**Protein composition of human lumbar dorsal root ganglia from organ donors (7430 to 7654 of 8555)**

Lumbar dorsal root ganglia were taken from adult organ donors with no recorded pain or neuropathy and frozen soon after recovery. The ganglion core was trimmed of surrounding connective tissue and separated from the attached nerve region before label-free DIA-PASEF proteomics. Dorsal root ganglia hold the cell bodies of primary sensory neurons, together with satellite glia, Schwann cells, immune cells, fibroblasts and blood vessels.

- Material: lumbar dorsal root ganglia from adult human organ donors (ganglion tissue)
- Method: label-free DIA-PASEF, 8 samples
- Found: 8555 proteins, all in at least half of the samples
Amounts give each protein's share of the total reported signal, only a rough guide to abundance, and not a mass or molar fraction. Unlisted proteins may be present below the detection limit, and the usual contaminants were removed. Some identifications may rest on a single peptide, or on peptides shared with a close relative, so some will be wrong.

| gene | share (ppm) | detected in |
| --- | --- | --- |
| IGFN1 | 5.7 | 8/8 |
| PSMG3 | 5.7 | 8/8 |
| GCHFR | 5.7 | 8/8 |
| RBM19 | 5.7 | 8/8 |
| SMG1 | 5.7 | 8/8 |
| CDK1 | 5.7 | 8/8 |
| NAALADL1 | 5.7 | 5/8 |
| AFTPH | 5.7 | 8/8 |
| RCBTB1 | 5.7 | 8/8 |
| POT1 | 5.7 | 8/8 |
| CLP1 | 5.7 | 8/8 |
| ATP9B | 5.7 | 8/8 |
| ATG4C | 5.7 | 8/8 |
| OBSL1 | 5.7 | 8/8 |
| NOS3 | 5.7 | 8/8 |
| SPOCK3 | 5.7 | 8/8 |
| PTPN21 | 5.7 | 8/8 |
| RNASEH2A | 5.7 | 8/8 |
| ZC3H7A | 5.6 | 8/8 |
| SESN2 | 5.6 | 8/8 |
| SPTBN4 | 5.6 | 8/8 |
| POLR1G | 5.6 | 8/8 |
| UTP25 | 5.6 | 8/8 |
| PPM1E | 5.6 | 8/8 |
| NOC4L | 5.6 | 8/8 |
| TESC | 5.6 | 8/8 |
| TEAD1 | 5.6 | 8/8 |
| HSPBAP1 | 5.6 | 6/8 |
| TWSG1 | 5.6 | 8/8 |
| TNIP1 | 5.6 | 8/8 |
| POM121C | 5.6 | 8/8 |
| ARHGAP32 | 5.6 | 8/8 |
| RGS19 | 5.6 | 8/8 |
| PRKG2 | 5.6 | 8/8 |
| GTF2H1 | 5.6 | 8/8 |
| PPAN | 5.6 | 8/8 |
| ATF7 | 5.6 | 8/8 |
| STAMBPL1 | 5.6 | 8/8 |
| CD93 | 5.6 | 8/8 |
| LRRK2 | 5.6 | 8/8 |
| PIK3CB | 5.6 | 8/8 |
| AS3MT | 5.6 | 8/8 |
| MAPKAPK3 | 5.6 | 8/8 |
| MPHOSPH10 | 5.5 | 8/8 |
| MRM1 | 5.5 | 8/8 |
| DYNLT3 | 5.5 | 6/8 |
| CNK3/IPCEF1 | 5.5 | 8/8 |
| BRPF1 | 5.5 | 8/8 |
| NPTX1 | 5.5 | 7/8 |
| FRA10AC1 | 5.5 | 8/8 |
| MICU2 | 5.5 | 8/8 |
| CAMKMT | 5.5 | 7/8 |
| DUS2 | 5.5 | 8/8 |
| SFSWAP | 5.5 | 8/8 |
| XYLT2 | 5.5 | 8/8 |
| GIGYF1 | 5.5 | 8/8 |
| FCN2 | 5.5 | 8/8 |
| PLEKHG3 | 5.5 | 8/8 |
| CILP2 | 5.5 | 4/8 |
| FGF12 | 5.5 | 8/8 |
| CSGALNACT1 | 5.5 | 8/8 |
| ANGEL1 | 5.5 | 8/8 |
| EPHB4 | 5.5 | 8/8 |
| FAM131B | 5.5 | 7/8 |
| PDIA2 | 5.5 | 7/8 |
| ARMC9 | 5.5 | 8/8 |
| GAB2 | 5.5 | 8/8 |
| TMEM41B | 5.5 | 8/8 |
| RSPRY1 | 5.5 | 8/8 |
| VLDLR | 5.5 | 8/8 |
| UBAC2 | 5.5 | 8/8 |
| SOS2 | 5.5 | 8/8 |
| YOD1 | 5.5 | 8/8 |
| ELF1 | 5.5 | 8/8 |
| RNF220 | 5.5 | 8/8 |
| SPATA5L1 | 5.5 | 8/8 |
| PLCL1 | 5.5 | 8/8 |
| MPZL2 | 5.5 | 8/8 |
| MIGA2 | 5.5 | 8/8 |
| MYH1 | 5.4 | 7/8 |
| KDELR1 | 5.4 | 8/8 |
| PZP | 5.4 | 5/8 |
| CCDC102A | 5.4 | 8/8 |
| PHAX | 5.4 | 8/8 |
| TULP3 | 5.4 | 8/8 |
| RNGTT | 5.4 | 8/8 |
| GDA | 5.4 | 6/8 |
| ANGPTL4 | 5.4 | 8/8 |
| TMEM62 | 5.4 | 8/8 |
| BMPR1A | 5.4 | 8/8 |
| MYLPF | 5.4 | 7/8 |
| CA8 | 5.4 | 8/8 |
| ACOT11 | 5.4 | 8/8 |
| ST3GAL4 | 5.4 | 8/8 |
| UTP6 | 5.4 | 8/8 |
| N4BP2L1 | 5.4 | 8/8 |
| GIPC2 | 5.4 | 8/8 |
| PPFIA2 | 5.4 | 8/8 |
| PLEKHH3 | 5.4 | 8/8 |
| RAPGEF6 | 5.4 | 8/8 |
| LIMD2 | 5.3 | 8/8 |
| APBA2 | 5.3 | 8/8 |
| MTUS1 | 5.3 | 8/8 |
| RIOK1 | 5.3 | 8/8 |
| DGAT1 | 5.3 | 8/8 |
| TMEM132C | 5.3 | 8/8 |
| SV2C | 5.3 | 7/8 |
| CYP4F12 | 5.3 | 7/8 |
| CNTNAP2 | 5.3 | 8/8 |
| RUNX3 | 5.3 | 7/8 |
| GPC3 | 5.3 | 8/8 |
| ADGRG2 | 5.3 | 8/8 |
| TTC9C | 5.3 | 8/8 |
| ABL2 | 5.3 | 8/8 |
| CIZ1 | 5.3 | 8/8 |
| PGGHG | 5.3 | 8/8 |
| POLR2J | 5.3 | 7/8 |
| PIK3R2 | 5.3 | 8/8 |
| TRMT11 | 5.3 | 8/8 |
| NKAIN2 | 5.3 | 6/8 |
| ZBTB8OS | 5.3 | 8/8 |
| PAOX | 5.2 | 8/8 |
| FBXO30 | 5.2 | 8/8 |
| PCDHB3 | 5.2 | 6/8 |
| TTC33 | 5.2 | 8/8 |
| TAF6 | 5.2 | 8/8 |
| GPATCH11 | 5.2 | 8/8 |
| CLMP | 5.2 | 8/8 |
| KCTD5 | 5.2 | 8/8 |
| POLI | 5.2 | 8/8 |
| DEPDC5 | 5.2 | 8/8 |
| TADA3 | 5.2 | 8/8 |
| EFS | 5.2 | 8/8 |
| OLFM4 | 5.2 | 4/8 |
| ATCAY | 5.2 | 8/8 |
| CLIC3 | 5.2 | 6/8 |
| TRIT1 | 5.2 | 8/8 |
| FBXO9 | 5.2 | 7/8 |
| CHST12 | 5.2 | 7/8 |
| FMN2 | 5.2 | 8/8 |
| KLHL41 | 5.2 | 6/8 |
| PEAR1 | 5.2 | 7/8 |
| KRI1 | 5.2 | 8/8 |
| TMEM175 | 5.2 | 8/8 |
| ZHX3 | 5.2 | 8/8 |
| CCSER2 | 5.2 | 8/8 |
| IFT57 | 5.2 | 8/8 |
| MCF2L2 | 5.1 | 8/8 |
| NDEL1 | 5.1 | 8/8 |
| RXRA | 5.1 | 8/8 |
| DHRSX | 5.1 | 8/8 |
| IQSEC2 | 5.1 | 8/8 |
| LYSMD3 | 5.1 | 8/8 |
| PNMA1 | 5.1 | 8/8 |
| TNFAIP8L1 | 5.1 | 7/8 |
| L3MBTL3 | 5.1 | 8/8 |
| SNIP1 | 5.1 | 8/8 |
| FAM180B | 5.1 | 7/8 |
| ACTR8 | 5.1 | 8/8 |
| HECW2 | 5.1 | 8/8 |
| NOP9 | 5.1 | 8/8 |
| SMG5 | 5.1 | 8/8 |
| ANAPC2 | 5.1 | 8/8 |
| LIMK2 | 5.1 | 8/8 |
| GTF2H2 | 5.1 | 8/8 |
| MKLN1 | 5.1 | 8/8 |
| CETN3 | 5.1 | 8/8 |
| AMY1A | 5.1 | 8/8 |
| IL17D | 5.1 | 8/8 |
| INMT | 5.1 | 6/8 |
| LRP5L | 5.1 | 5/8 |
| CEP97 | 5.1 | 8/8 |
| SPHK1 | 5 | 8/8 |
| ERO1B | 5 | 8/8 |
| PMS2 | 5 | 8/8 |
| RBL2 | 5 | 8/8 |
| GTF2E1 | 5 | 8/8 |
| XPA | 5 | 8/8 |
| CARD8 | 5 | 8/8 |
| TBC1D8B | 5 | 8/8 |
| GUCY1A1 | 5 | 8/8 |
| KCNJ10 | 5 | 8/8 |
| ANKIB1 | 5 | 8/8 |
| APOBEC3C | 5 | 8/8 |
| ACAD10 | 5 | 8/8 |
| C5orf22 | 5 | 8/8 |
| SAMSN1 | 5 | 8/8 |
| CYB561 | 5 | 8/8 |
| TBC1D8 | 5 | 8/8 |
| BRMS1L | 5 | 8/8 |
| SNRK | 5 | 8/8 |
| MAF1 | 5 | 8/8 |
| CNNM2 | 5 | 8/8 |
| KCNA6 | 5 | 6/8 |
| ARHGEF9 | 5 | 8/8 |
| SNAP47 | 4.9 | 8/8 |
| TRMU | 4.9 | 8/8 |
| ATR | 4.9 | 7/8 |
| ACAP3 | 4.9 | 8/8 |
| MAN1C1 | 4.9 | 8/8 |
| METTL15 | 4.9 | 8/8 |
| VRK2 | 4.9 | 8/8 |
| ZMYM2 | 4.9 | 8/8 |
| PIK3CG | 4.9 | 8/8 |
| GNPNAT1 | 4.9 | 8/8 |
| IRF2 | 4.9 | 8/8 |
| ZNF143 | 4.9 | 8/8 |
| FEZ2 | 4.9 | 8/8 |
| CHP2 | 4.9 | 8/8 |
| EIF1AD | 4.9 | 8/8 |
| SMARCAL1 | 4.9 | 8/8 |
| THAP11 | 4.9 | 8/8 |
| CA4 | 4.9 | 8/8 |
| MTA3 | 4.9 | 8/8 |
| RGMA | 4.9 | 8/8 |
| NSD1 | 4.9 | 4/8 |
| SSH1 | 4.9 | 8/8 |
| DCP1A | 4.9 | 8/8 |
| ANKRD35 | 4.9 | 7/8 |
| CSF1 | 4.9 | 8/8 |
| PLOD2 | 4.9 | 8/8 |
| KCNT1 | 4.9 | 6/8 |
| PDE4D | 4.9 | 8/8 |
| MET | 4.9 | 8/8 |
| DZIP3 | 4.9 | 8/8 |